## Bos taurus PFAS, Phosphoribosylformylglycinamidine synthase

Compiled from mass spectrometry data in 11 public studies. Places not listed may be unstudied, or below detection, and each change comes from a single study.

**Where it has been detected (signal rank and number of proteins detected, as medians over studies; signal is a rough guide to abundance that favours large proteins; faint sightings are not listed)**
- MDBK cells [#330 of 3100 (1 study)]
- MDBK cells (Bos taurus with Caprine alphaherpesvirus 1) [#380 of 3100 (1 study)]
- rumen epithelium [#430 of 3000 (1 study)]
- submandibular gland [#590 of 3100 (1 study)]
- arcuate nucleus [#780 of 4300 (1 study)]
- kidney [#940 of 5200 (1 study)]
- peripheral blood lymphocytes [#630 of 1900 (1 study)]
- milk somatic cells [#910 of 1500 (1 study)]
- testis [#1600 of 4400 (1 study)]
- anterior pituitary [#1600 of 3800 (1 study)]

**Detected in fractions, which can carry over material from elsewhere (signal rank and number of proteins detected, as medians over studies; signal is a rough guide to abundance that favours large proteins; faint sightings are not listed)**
- BL20 cells, extracellular vesicles (Bos taurus with Theileria annulata) [#170 of 810 (1 study)]

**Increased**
- pregnancy month >7 vs month 1-2 — corpus luteum of German Fleckvieh dairy cows — 2.1x (n=8)